Title: BX9 (DIMBOA UDP-glucosyltransferase BX9) in Zea mays [B4G072]

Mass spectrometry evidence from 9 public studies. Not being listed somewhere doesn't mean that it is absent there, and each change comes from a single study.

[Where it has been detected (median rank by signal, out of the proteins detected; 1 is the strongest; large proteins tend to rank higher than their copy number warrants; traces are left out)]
* root (Zea mays with Herbaspirillum seropedicae); #15 of 1000 (1 study)
* root; #24 of 1000 (4 studies, 7 to 60)
* leaf; #110 of 1400 (2 studies, 20 to 200)
* callus; #210 of 1400 (1 study)

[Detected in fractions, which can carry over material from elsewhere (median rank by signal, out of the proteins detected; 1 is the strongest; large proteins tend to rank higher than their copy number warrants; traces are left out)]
* root apoplast, apoplastic fluid; #43 of 1200 (1 study)
* root, soluble fraction; #120 of 1100 (1 study)
* leaf, depleted of abundant proteins; #160 of 2100 (1 study)

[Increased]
* callus induced from immature embryo (one month) vs immature embryo, in callus induced in culture from immature zygotic embryos of maize Tuxpeño VS-535 vs immature zygotic embryos of maize Tuxpeño VS-535: quantified only in Callus from immature (n=3)
* callus induced from mature embryo (one month) vs mature embryo, in callus induced in culture from mature zygotic embryos of maize Tuxpeño VS-535 vs mature zygotic embryos of maize Tuxpeño VS-535: quantified only in Callus from mature (n=3)
* drought (10 days) vs well-watered, in inbred B73, in RuBisCO-depleted leaf extracts of maize inbred B73: 1.8× (n=3)